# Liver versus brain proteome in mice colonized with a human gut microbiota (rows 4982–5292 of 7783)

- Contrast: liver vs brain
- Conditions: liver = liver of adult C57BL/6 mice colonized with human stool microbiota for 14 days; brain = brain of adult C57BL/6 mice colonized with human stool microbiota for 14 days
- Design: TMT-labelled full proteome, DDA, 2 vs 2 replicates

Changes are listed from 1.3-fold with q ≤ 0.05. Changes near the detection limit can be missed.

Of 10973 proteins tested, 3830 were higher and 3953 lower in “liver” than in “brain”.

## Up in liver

| gene | name | fold change | consistent replicates |
| --- | --- | --- | --- |
| Irak3 | Interleukin-1 receptor-associated kinase 3 | 1.7-fold | 2/2 |
| Nphp3 | Nephrocystin-3 | 1.7-fold | 2/2 |
| Atpaf2 | ATP synthase mitochondrial F1 complex assembly factor 2 | 1.7-fold | 2/2 |
| Dnttip2 | Deoxynucleotidyltransferase terminal-interacting protein 2 | 1.7-fold | 2/2 |
| Helq | Helicase POLQ-like | 1.7-fold | 2/2 |
| Mrpl19 | Large ribosomal subunit protein bL19m | 1.7-fold | 2/2 |
| Wapl | Wings apart-like protein homolog | 1.7-fold | 2/2 |
| Dpt | Dermatopontin | 1.7-fold | 2/2 |
| Upp1 | Uridine phosphorylase 1 | 1.7-fold | 2/2 |
| Ctso | Cathepsin O | 1.7-fold | 2/2 |
| Pxdn | Peroxidasin homolog | 1.7-fold | 2/2 |
| Nop14 | Nucleolar protein 14 | 1.7-fold | 2/2 |
| Pabpc2 | Polyadenylate-binding protein | 1.7-fold | 2/2 |
| Sfxn1 | Sideroflexin-1 | 1.7-fold | 2/2 |
| Pou2f1 | POU domain, class 2, transcription factor 1 | 1.7-fold | 2/2 |
| Dpp3 | Dipeptidyl peptidase 3 | 1.7-fold | 2/2 |
| Aqp7 | Aquaporin-7 | 1.7-fold | 2/2 |
| Chchd5 | Coiled-coil-helix-coiled-coil-helix domain-containing protein 5 | 1.7-fold | 2/2 |
| Prcp | Lysosomal Pro-X carboxypeptidase | 1.7-fold | 2/2 |
| Bud23 | 18S rRNA (guanine-N(7))-methyltransferase | 1.7-fold | 2/2 |
| Rfc4 | Replication factor C subunit 4 | 1.7-fold | 2/2 |
| Glt8d1 | Glycosyltransferase 8 domain-containing protein 1 | 1.7-fold | 2/2 |
| Naa80 | N-alpha-acetyltransferase 80 | 1.7-fold | 2/2 |
| Chrac1 | Chromatin accessibility complex protein 1 | 1.7-fold | 2/2 |
| Pwp2 | Periodic tryptophan protein 2 homolog | 1.7-fold | 2/2 |
| Ppif | Peptidyl-prolyl cis-trans isomerase F, mitochondrial | 1.7-fold | 2/2 |
| Pcsk6 | Proprotein convertase subtilisin/kexin type 6 | 1.7-fold | 2/2 |
| Rbms2 | RNA-binding motif, single-stranded-interacting protein 2 | 1.7-fold | 2/2 |
| Dennd4c | DENN domain-containing protein 4C | 1.7-fold | 2/2 |
| Il13ra1 | Interleukin-13 receptor subunit alpha-1 | 1.7-fold | 2/2 |
| Cd2ap | CD2-associated protein | 1.7-fold | 2/2 |
| Larp4b | La-related protein 4B | 1.7-fold | 2/2 |
| Kti12 | Protein KTI12 homolog | 1.7-fold | 2/2 |
| Sh3bp2 | SH3 domain-binding protein 2 | 1.7-fold | 2/2 |
| Gbf1 | Golgi-specific brefeldin A-resistance guanine nucleotide exchange factor 1 | 1.7-fold | 2/2 |
| Mrpl38 | Large ribosomal subunit protein mL38 | 1.7-fold | 2/2 |
| Srsf9 | Serine/arginine-rich splicing factor 9 | 1.7-fold | 2/2 |
| Smoc1 | SPARC-related modular calcium-binding protein 1 | 1.7-fold | 2/2 |
| Slc25a39 | Mitochondrial glutathione transporter SLC25A39 | 1.7-fold | 2/2 |
| Rbms1 | RNA-binding motif, single-stranded-interacting protein 1 | 1.7-fold | 2/2 |
| Fmc1 | Protein FMC1 homolog | 1.7-fold | 2/2 |
| Psmc2 | 26S proteasome regulatory subunit 7 | 1.7-fold | 2/2 |
| Adrm1 | Proteasomal ubiquitin receptor ADRM1 | 1.7-fold | 2/2 |
| Q922C1 | Uncharacterized protein C19orf44 homolog | 1.7-fold | 2/2 |
| Rpusd3 | Mitochondrial mRNA pseudouridine synthase Rpusd3 | 1.7-fold | 2/2 |
| Znf598 | E3 ubiquitin-protein ligase ZNF598 | 1.7-fold | 2/2 |
| Tyms | Thymidylate synthase | 1.7-fold | 2/2 |
| Nploc4 | Nuclear protein localization protein 4 homolog | 1.7-fold | 2/2 |
| Parva | Alpha-parvin | 1.7-fold | 2/2 |
| Ptgr1 | Prostaglandin reductase 1 | 1.7-fold | 2/2 |
| Mafk | Transcription factor MafK | 1.7-fold | 2/2 |
| Nol10 | Nucleolar protein 10 | 1.7-fold | 2/2 |
| Nat1 | Arylamine N-acetyltransferase 1 | 1.7-fold | 2/2 |
| Zfpl1 | Zinc finger protein-like 1 | 1.7-fold | 2/2 |
| Mrpl1 | Large ribosomal subunit protein uL1m | 1.7-fold | 2/2 |
| Golga5 | Golgin subfamily A member 5 | 1.7-fold | 2/2 |
| Lrrc42 | Leucine-rich repeat-containing protein 42 | 1.7-fold | 2/2 |
| Eef1e1 | Eukaryotic translation elongation factor 1 epsilon-1 | 1.7-fold | 2/2 |
| Utp18 | U3 small nucleolar RNA-associated protein 18 homolog | 1.7-fold | 2/2 |
| Trim34b | E3 ubiquitin-protein ligase TRIM34B | 1.7-fold | 2/2 |
| Anks4b | Ankyrin repeat and SAM domain-containing protein 4B | 1.7-fold | 2/2 |
| Tmod3 | Tropomodulin-3 | 1.7-fold | 2/2 |
| Wdr46 | WD repeat-containing protein 46 | 1.7-fold | 2/2 |
| Prdm10 | PR domain zinc finger protein 10 | 1.7-fold | 2/2 |
| Prap1 | Proline-rich acidic protein 1 | 1.7-fold | 2/2 |
| Engase | Cytosolic endo-beta-N-acetylglucosaminidase | 1.7-fold | 2/2 |
| Ak6 | Adenylate kinase isoenzyme 6 | 1.7-fold | 2/2 |
| Eral1 | GTPase Era, mitochondrial | 1.7-fold | 2/2 |
| Irs1 | Insulin receptor substrate 1 | 1.7-fold | 2/2 |
| Nat10 | RNA cytidine acetyltransferase | 1.7-fold | 2/2 |
| Slc22a26 | Solute carrier family 22 (organic cation transporter), member 26 | 1.7-fold | 2/2 |
| Postn | Periostin | 1.7-fold | 2/2 |
| Clpp | ATP-dependent Clp protease proteolytic subunit, mitochondrial | 1.7-fold | 2/2 |
| Ccdc51 | Mitochondrial potassium channel | 1.7-fold | 2/2 |
| Timm23 | Mitochondrial import inner membrane translocase subunit Tim23 | 1.7-fold | 2/2 |
| Rab5if | GEL complex subunit OPTI | 1.7-fold | 2/2 |
| Dram2 | DNA damage-regulated autophagy modulator protein 2 | 1.7-fold | 2/2 |
| C2cd3 | C2 domain-containing protein 3 | 1.7-fold | 2/2 |
| Galns | N-acetylgalactosamine-6-sulfatase | 1.7-fold | 2/2 |
| Fh | Fumarate hydratase, mitochondrial | 1.7-fold | 2/2 |
| Fastkd2 | FAST kinase domain-containing protein 2, mitochondrial | 1.7-fold | 2/2 |
| Tor4a | Torsin-4A | 1.7-fold | 2/2 |
| Mrps17 | Small ribosomal subunit protein uS17m | 1.7-fold | 2/2 |
| Fkbp5 | Peptidyl-prolyl cis-trans isomerase FKBP5 | 1.7-fold | 2/2 |
| Cxxc1 | CXXC-type zinc finger protein 1 | 1.7-fold | 2/2 |
| Mme | Neprilysin | 1.7-fold | 2/2 |
| Dis3l | DIS3-like exonuclease 1 | 1.7-fold | 2/2 |
| Spa17 | Sperm surface protein Sp17 | 1.7-fold | 2/2 |
| Pigl | N-acetylglucosaminyl-phosphatidylinositol de-N-acetylase | 1.7-fold | 2/2 |
| Hk3 | Hexokinase-3 | 1.7-fold | 2/2 |
| Scfd1 | Sec1 family domain-containing protein 1 | 1.7-fold | 2/2 |
| Fam135a | Protein FAM135A | 1.7-fold | 2/2 |
| Arl5b | ADP-ribosylation factor-like protein 5B | 1.7-fold | 2/2 |
| Psmd11 | 26S proteasome non-ATPase regulatory subunit 11 | 1.7-fold | 2/2 |
| Ildr1 | Immunoglobulin-like domain-containing receptor 1 | 1.7-fold | 2/2 |
| Muc1 | Mucin-1 | 1.7-fold | 2/2 |
| Nip7 | 60S ribosome subunit biogenesis protein NIP7 homolog | 1.7-fold | 2/2 |
| Rab29 | Ras-related protein Rab-7L1 | 1.7-fold | 2/2 |
| Fhip2a | FHF complex subunit HOOK interacting protein 2A | 1.7-fold | 2/2 |
| Fam98a | Protein FAM98A | 1.7-fold | 2/2 |
| Samd9l | Sterile alpha motif domain-containing protein 9-like | 1.7-fold | 2/2 |
| Trpt1 | tRNA 2'-phosphotransferase 1 | 1.7-fold | 2/2 |
| Wdtc1 | WD and tetratricopeptide repeats protein 1 | 1.7-fold | 2/2 |
| Aga | N(4)-(beta-N-acetylglucosaminyl)-L-asparaginase | 1.7-fold | 2/2 |
| Dis3 | Exosome complex exonuclease RRP44 | 1.7-fold | 2/2 |
| Znf706 | Zinc finger protein 706 | 1.7-fold | 2/2 |
| Mrpl37 | Large ribosomal subunit protein mL37 | 1.7-fold | 2/2 |
| Ranbp10 | Ran-binding protein 10 | 1.7-fold | 2/2 |
| Utp4 | U3 small nucleolar RNA-associated protein 4 homolog | 1.7-fold | 2/2 |
| Hsd11b2 | 11-beta-hydroxysteroid dehydrogenase type 2 | 1.7-fold | 2/2 |
| Snap23 | Synaptosomal-associated protein 23 | 1.7-fold | 2/2 |
| Drg1 | Developmentally-regulated GTP-binding protein 1 | 1.7-fold | 2/2 |
| Oas3 | 2'-5'-oligoadenylate synthase 3 | 1.7-fold | 2/2 |
| Ccdc134 | Coiled-coil domain-containing protein 134 | 1.7-fold | 2/2 |
| Nuak2 | NUAK family SNF1-like kinase 2 | 1.7-fold | 2/2 |
| Rtf2 | Replication termination factor 2 | 1.7-fold | 2/2 |
| Sh3d19 | SH3 domain-containing protein 19 | 1.7-fold | 2/2 |
| Elac2 | Zinc phosphodiesterase ELAC protein 2 | 1.7-fold | 2/2 |
| Dennd2b | DENN domain-containing protein 2B | 1.7-fold | 2/2 |
| Mrpl39 | Large ribosomal subunit protein mL39 | 1.7-fold | 2/2 |
| Farsa | Phenylalanine--tRNA ligase alpha subunit | 1.7-fold | 2/2 |
| Slc7a6os | Probable RNA polymerase II nuclear localization protein SLC7A6OS | 1.7-fold | 2/2 |
| Bmp1 | Bone morphogenetic protein 1 | 1.7-fold | 2/2 |
| Nup50 | Nuclear pore complex protein Nup50 | 1.7-fold | 2/2 |
| Psmd7 | 26S proteasome non-ATPase regulatory subunit 7 | 1.7-fold | 2/2 |
| Frg1 | Protein FRG1 | 1.7-fold | 2/2 |
| Ahsa2 | Activator of 90 kDa heat shock protein ATPase homolog 2 | 1.7-fold | 2/2 |
| Ddx27 | Probable ATP-dependent RNA helicase DDX27 | 1.7-fold | 2/2 |
| Cactin | Splicing factor Cactin | 1.7-fold | 2/2 |
| Polr1f | DNA-directed RNA polymerase I subunit RPA43 | 1.7-fold | 2/2 |
| Txnrd1 | Thioredoxin reductase 1, cytoplasmic | 1.7-fold | 2/2 |
| Zfp869 | Zinc finger protein 869 | 1.7-fold | 2/2 |
| Alox15 | Polyunsaturated fatty acid lipoxygenase ALOX15 | 1.7-fold | 2/2 |
| Arid5b | AT-rich interactive domain-containing protein 5B | 1.7-fold | 2/2 |
| Klk1 | Kallikrein-1 | 1.7-fold | 2/2 |
| Hcls1 | Hematopoietic lineage cell-specific protein | 1.7-fold | 2/2 |
| Pes1 | Pescadillo homolog | 1.7-fold | 2/2 |
| Fermt3 | Fermitin family homolog 3 | 1.7-fold | 2/2 |
| Mrpl45 | Large ribosomal subunit protein mL45 | 1.6-fold | 2/2 |
| Card19 | Caspase recruitment domain-containing protein 19 | 1.6-fold | 2/2 |
| Rpp25l | Ribonuclease P protein subunit p25-like protein | 1.6-fold | 2/2 |
| Tmem115 | Transmembrane protein 115 | 1.6-fold | 2/2 |
| Aven | Cell death regulator Aven | 1.6-fold | 2/2 |
| Wdr43 | WD repeat-containing protein 43 | 1.6-fold | 2/2 |
| Rce1 | CAAX prenyl protease 2 | 1.6-fold | 2/2 |
| Trip10 | Cdc42-interacting protein 4 | 1.6-fold | 2/2 |
| Psme3 | Proteasome activator complex subunit 3 | 1.6-fold | 2/2 |
| Gcc1 | GRIP and coiled-coil domain-containing protein 1 | 1.6-fold | 2/2 |
| Zfand3 | AN1-type zinc finger protein 3 | 1.6-fold | 2/2 |
| Utrn | Utrophin | 1.6-fold | 2/2 |
| Nmd3 | 60S ribosomal export protein NMD3 | 1.6-fold | 2/2 |
| Txnrd2 | Thioredoxin reductase 2, mitochondrial | 1.6-fold | 2/2 |
| Cdh23 | Cadherin-23 | 1.6-fold | 2/2 |
| Abcg2 | Broad substrate specificity ATP-binding cassette transporter ABCG2 | 1.6-fold | 2/2 |
| Rrm1 | Ribonucleoside-diphosphate reductase large subunit | 1.6-fold | 2/2 |
| Cdr2 | Cerebellar degeneration-related protein 2 | 1.6-fold | 2/2 |

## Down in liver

| gene | description | fold change | consistent replicates |
| --- | --- | --- | --- |
| Atp2c1 | Calcium-transporting ATPase type 2C member 1 | 1.9-fold | 2/2 |
| Pfdn4 | Prefoldin subunit 4 | 1.9-fold | 2/2 |
| Ptprd | Receptor-type tyrosine-protein phosphatase delta | 1.9-fold | 2/2 |
| Slc20a2 | Sodium-dependent phosphate transporter 2 | 1.9-fold | 2/2 |
| Rbm15b | Putative RNA-binding protein 15B | 1.9-fold | 2/2 |
| Foxj3 | Forkhead box protein J3 | 1.9-fold | 2/2 |
| Foxk2 | Forkhead box protein K2 | 1.9-fold | 2/2 |
| Frmpd4 | FERM and PDZ domain-containing protein 4 | 1.9-fold | 2/2 |
| Vcpip1 | Deubiquitinating protein VCPIP1 | 1.9-fold | 2/2 |
| Srrm2 | Serine/arginine repetitive matrix protein 2 | 1.9-fold | 2/2 |
| Slc12a9 | Solute carrier family 12 member 9 | 1.9-fold | 2/2 |
| Pfkfb2 | 6-phosphofructo-2-kinase/fructose-2,6-bisphosphatase 2 | 1.9-fold | 2/2 |
| Crhbp | Corticotropin-releasing factor-binding protein | 1.9-fold | 2/2 |
| Pcsk1 | Neuroendocrine convertase 1 | 1.9-fold | 2/2 |
| Lrrc8c | Volume-regulated anion channel subunit LRRC8C | 1.9-fold | 2/2 |
| Gabrd | Gamma-aminobutyric acid receptor subunit delta | 1.9-fold | 2/2 |
| Pgam1 | Phosphoglycerate mutase 1 | 1.9-fold | 2/2 |
| Mast4 | Microtubule-associated serine/threonine-protein kinase 4 | 1.9-fold | 2/2 |
| Abhd16a | Phosphatidylserine lipase ABHD16A | 1.9-fold | 2/2 |
| AW551984 | Expressed sequence AW551984 | 1.9-fold | 2/2 |
| Rap2c | Ras-related protein Rap-2c | 1.9-fold | 2/2 |
| Usp13 | Ubiquitin carboxyl-terminal hydrolase 13 | 1.9-fold | 2/2 |
| Lmbrd2 | G-protein coupled receptor-associated protein LMBRD2 | 1.9-fold | 2/2 |
| Icmt | Protein-S-isoprenylcysteine O-methyltransferase | 1.9-fold | 2/2 |
| Ift70b | Intraflagellar transport protein 70B | 1.9-fold | 2/2 |
| Myo16 | Unconventional myosin-XVI | 1.9-fold | 2/2 |
| Taok1 | Serine/threonine-protein kinase TAO1 | 1.9-fold | 2/2 |
| Gmpr | GMP reductase 1 | 1.9-fold | 2/2 |
| Tars3 | Threonine--tRNA ligase 2, cytoplasmic | 1.9-fold | 2/2 |
| Nap1l4 | Nucleosome assembly protein 1-like 4 | 1.9-fold | 2/2 |
| Sestd1 | SEC14 domain and spectrin repeat-containing protein 1 | 1.9-fold | 2/2 |
| Pcnx3 | Pecanex-like protein 3 | 1.9-fold | 2/2 |
| Ckap4 | Cytoskeleton-associated protein 4 | 1.9-fold | 2/2 |
| Akap8l | A-kinase anchor protein 8-like | 1.9-fold | 2/2 |
| Gm55978 | Small integral membrane protein 39 | 1.9-fold | 2/2 |
| Slc25a51 | Mitochondrial nicotinamide adenine dinucleotide transporter SLC25A51 | 1.9-fold | 2/2 |
| Plcd3 | 1-phosphatidylinositol 4,5-bisphosphate phosphodiesterase delta-3 | 1.9-fold | 2/2 |
| Ccdc28a | Coiled-coil domain-containing 28A | 1.9-fold | 2/2 |
| Trim35 | E3 ubiquitin-protein ligase TRIM35 | 1.9-fold | 2/2 |
| Ttc3 | E3 ubiquitin-protein ligase TTC3 | 1.9-fold | 2/2 |
| Cln6 | Ceroid-lipofuscinosis, neuronal 6 | 1.9-fold | 2/2 |
| Bod1 | Biorientation of chromosomes in cell division protein 1 | 1.9-fold | 2/2 |
| Heph | Hephaestin | 1.9-fold | 2/2 |
| Pag1 | Phosphoprotein associated with glycosphingolipid-enriched microdomains 1 | 1.9-fold | 2/2 |
| Nrp2 | Neuropilin-2 | 1.9-fold | 2/2 |
| Igf1r | Insulin-like growth factor 1 receptor | 1.9-fold | 2/2 |
| Mrtfb | Myocardin-related transcription factor B | 1.9-fold | 2/2 |
| Gprin2 | G protein-regulated inducer of neurite outgrowth 2 | 1.9-fold | 2/2 |
| Cpsf7 | Cleavage and polyadenylation specificity factor subunit 7 | 1.9-fold | 2/2 |
| Slc25a23 | Mitochondrial adenyl nucleotide antiporter SLC25A23 | 1.9-fold | 2/2 |
| Ttc21b | Tetratricopeptide repeat protein 21B | 1.9-fold | 2/2 |
| Ift88 | Intraflagellar transport protein 88 homolog | 1.9-fold | 2/2 |
| Gpd1l | Glycerol-3-phosphate dehydrogenase 1-like protein | 1.9-fold | 2/2 |
| Cdk18 | Cyclin-dependent kinase 18 | 1.9-fold | 2/2 |
| Exoc4 | Exocyst complex component 4 | 1.9-fold | 2/2 |
| Trappc1 | Trafficking protein particle complex subunit 1 | 1.9-fold | 2/2 |
| Fcho1 | F-BAR domain only protein 1 | 1.9-fold | 2/2 |
| Nprl2 | GATOR1 complex protein NPRL2 | 1.9-fold | 2/2 |
| Tmub1 | Transmembrane and ubiquitin-like domain-containing protein 1 | 1.9-fold | 2/2 |
| Usp20 | Ubiquitin carboxyl-terminal hydrolase 20 | 1.9-fold | 2/2 |
| Chmp7 | Charged multivesicular body protein 7 | 1.9-fold | 2/2 |
| Prxl2b | Prostamide/prostaglandin F synthase | 1.9-fold | 2/2 |
| Pgp | Glycerol-3-phosphate phosphatase | 1.9-fold | 2/2 |
| Vps41 | Vacuolar protein sorting-associated protein 41 homolog | 1.9-fold | 2/2 |
| Hsph1 | Heat shock protein 105 kDa | 1.9-fold | 2/2 |
| Mapk7 | Mitogen-activated protein kinase 7 | 1.9-fold | 2/2 |
| Ctps1 | CTP synthase 1 | 1.9-fold | 2/2 |
| Tcf4 | Transcription factor 4 | 1.9-fold | 2/2 |
| Wls | Protein wntless homolog | 1.9-fold | 2/2 |
| Phlpp2 | PH domain leucine-rich repeat-containing protein phosphatase 2 | 1.9-fold | 2/2 |
| Srsf4 | Serine/arginine-rich splicing factor 4 | 1.9-fold | 2/2 |
| Gjc2 | Gap junction gamma-2 protein | 1.9-fold | 2/2 |
| Ctnna3 | Catenin alpha-3 | 1.9-fold | 2/2 |
| Myo1d | Unconventional myosin-Id | 1.9-fold | 2/2 |
| Man1c1 | alpha-1,2-Mannosidase | 1.9-fold | 2/2 |
| Cx3cl1 | Fractalkine | 1.9-fold | 2/2 |
| Dcdc2 | Doublecortin domain-containing protein 2 | 1.9-fold | 2/2 |
| Pbdc1 | Protein PBDC1 | 1.9-fold | 2/2 |
| Ptpn9 | Tyrosine-protein phosphatase non-receptor type 9 | 1.9-fold | 2/2 |
| Hip1r | Huntingtin-interacting protein 1-related protein | 1.9-fold | 2/2 |
| Scaper | S phase cyclin A-associated protein in the ER | 1.9-fold | 2/2 |
| Speg | Striated muscle-specific serine/threonine-protein kinase | 1.9-fold | 2/2 |
| Tsc1 | Hamartin | 1.9-fold | 2/2 |
| Sox10 | Transcription factor SOX-10 | 1.9-fold | 2/2 |
| Cand2 | Cullin-associated NEDD8-dissociated protein 2 | 1.9-fold | 2/2 |
| Haus2 | HAUS augmin-like complex subunit 2 | 1.9-fold | 2/2 |
| Abcb8 | Mitochondrial potassium channel ATP-binding subunit | 1.9-fold | 2/2 |
| Auts2 | Autism susceptibility gene 2 protein homolog | 1.9-fold | 2/2 |
| Cdkn1b | Cyclin-dependent kinase inhibitor 1B | 1.9-fold | 2/2 |
| Smap2 | Stromal membrane-associated protein 2 | 1.9-fold | 2/2 |
| Vldlr | Very low-density lipoprotein receptor | 1.9-fold | 2/2 |
| Anp32e | Acidic leucine-rich nuclear phosphoprotein 32 family member E | 1.9-fold | 2/2 |
| Sorl1 | Sortilin-related receptor | 1.9-fold | 2/2 |
| Chm | Rab proteins geranylgeranyltransferase component A 1 | 1.9-fold | 2/2 |
| Ttpal | Alpha-tocopherol transfer protein-like | 1.9-fold | 2/2 |
| Wdr20 | WD repeat-containing protein 20 | 1.9-fold | 2/2 |
| Mast3 | Microtubule-associated serine/threonine-protein kinase 3 | 1.9-fold | 2/2 |
| Hapln1 | Hyaluronan and proteoglycan link protein 1 | 1.9-fold | 2/2 |
| Alg2 | Alpha-1,3/1,6-mannosyltransferase ALG2 | 1.9-fold | 2/2 |
| Rb1cc1 | RB1-inducible coiled-coil protein 1 | 1.9-fold | 2/2 |
| Serac1 | Protein SERAC1 | 1.9-fold | 2/2 |
| Bcr | Breakpoint cluster region protein | 1.9-fold | 2/2 |
| Syt10 | Synaptotagmin-10 | 1.9-fold | 2/2 |
| Rab11b | Ras-related protein Rab-11B | 1.9-fold | 2/2 |
| Cdk19 | Cyclin-dependent kinase 19 | 1.9-fold | 2/2 |
| Syt6 | Synaptotagmin-6 | 1.9-fold | 2/2 |
| Comtd1 | Catechol O-methyltransferase domain-containing protein 1 | 1.9-fold | 2/2 |
| Wnk1 | Serine/threonine-protein kinase WNK1 | 1.9-fold | 2/2 |
| Arhgap10 | Rho GTPase-activating protein 10 | 1.9-fold | 2/2 |
| Cttn | Src substrate cortactin | 1.9-fold | 2/2 |
| Strada | STE20-related kinase adapter protein alpha | 1.9-fold | 2/2 |
| Mtcl1 | Microtubule cross-linking factor 1 | 1.9-fold | 2/2 |
| Ldb1 | LIM domain-binding protein 1 | 1.9-fold | 2/2 |
| Gpc6 | Glypican-6 | 1.9-fold | 2/2 |
| Fmnl1 | Formin-like protein 1 | 1.9-fold | 2/2 |
| Adcyap1r1 | Pituitary adenylate cyclase-activating polypeptide type I receptor | 1.9-fold | 2/2 |
| Tomm34 | Mitochondrial import receptor subunit TOM34 | 1.9-fold | 2/2 |
| Camta1 | Calmodulin-binding transcription activator 1 | 1.9-fold | 2/2 |
| Fgd1 | FYVE, RhoGEF and PH domain-containing protein 1 | 1.9-fold | 2/2 |
| Ankrd11 | Ankyrin repeat domain-containing protein 11 | 1.9-fold | 2/2 |
| Cd82 | CD82 antigen | 1.9-fold | 2/2 |
| Arhgap25 | Rho GTPase-activating protein 25 | 1.9-fold | 2/2 |
| Sall2 | Sal-like protein 2 | 1.9-fold | 2/2 |
| Ccdc120 | Coiled-coil domain-containing protein 120 | 1.9-fold | 2/2 |
| Tomm70 | Mitochondrial import receptor subunit TOM70 | 1.9-fold | 2/2 |
| Myl4 | Myosin light chain 4 | 1.9-fold | 2/2 |
| Ppp2r2d | Serine/threonine-protein phosphatase 2A 55 kDa regulatory subunit B delta isoform | 1.9-fold | 2/2 |
| Nt5c3b | 7-methylguanosine phosphate-specific 5'-nucleotidase | 1.9-fold | 2/2 |
| Rasa1 | RAS p21 protein activator 1 | 1.9-fold | 2/2 |
| Fam221a | Protein FAM221A | 1.9-fold | 2/2 |
| Card6 | Caspase recruitment domain family, member 6 | 1.9-fold | 2/2 |
| Mef2a | Myocyte-specific enhancer factor 2A | 1.9-fold | 2/2 |
| Dst | Dystonin | 1.9-fold | 2/2 |
| Rab5b | Ras-related protein Rab-5B | 1.9-fold | 2/2 |
| Arhgap33 | Rho GTPase-activating protein 33 | 1.9-fold | 2/2 |
| Samd10 | Sterile alpha motif domain-containing protein 10 | 1.9-fold | 2/2 |
| Kiaa0319l | Dyslexia-associated protein KIAA0319-like protein | 1.9-fold | 2/2 |
| Plaat3 | Phospholipase A and acyltransferase 3 | 1.9-fold | 2/2 |
| Macf1 | Microtubule-actin cross-linking factor 1, isoforms 1/2/3/4 | 1.9-fold | 2/2 |
| Stk24 | Serine/threonine-protein kinase 24 | 1.9-fold | 2/2 |
| Cacnb3 | Voltage-dependent L-type calcium channel subunit beta-3 | 1.9-fold | 2/2 |
| Rptor | Regulatory-associated protein of mTOR | 1.9-fold | 2/2 |
| Snx25 | Sorting nexin-25 | 1.8-fold | 2/2 |
| Gprc5a | Retinoic acid-induced protein 3 | 1.8-fold | 2/2 |
| Phldb1 | Pleckstrin homology-like domain family B member 1 | 1.8-fold | 2/2 |
| Tsc22d2 | TSC22 domain family protein 2 | 1.8-fold | 2/2 |
| Aco2 | Aconitate hydratase, mitochondrial | 1.8-fold | 2/2 |
| Synrg | Synergin gamma | 1.8-fold | 2/2 |
| Eipr1 | EARP and GARP complex-interacting protein 1 | 1.8-fold | 2/2 |
| Ift57 | Intraflagellar transport protein 57 homolog | 1.8-fold | 2/2 |
| Stn1 | CST complex subunit STN1 | 1.8-fold | 2/2 |
| Itga7 | Integrin alpha-7 | 1.8-fold | 2/2 |
| Gramd4 | GRAM domain-containing protein 4 | 1.8-fold | 2/2 |
| Ptpn4 | Tyrosine-protein phosphatase non-receptor type 4 | 1.8-fold | 2/2 |
| Lrrn4 | Leucine-rich repeat neuronal protein 4 | 1.8-fold | 2/2 |